## ABRACL (Costars family protein ABRACL) in Felis catus

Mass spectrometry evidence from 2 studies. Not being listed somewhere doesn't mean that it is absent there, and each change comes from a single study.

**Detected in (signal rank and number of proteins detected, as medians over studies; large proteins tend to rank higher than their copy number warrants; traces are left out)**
blood serum | #920 of 1600 (1 study)
renal medulla | #1400 of 2400 (1 study)
renal cortex | #1600 of 2600 (1 study)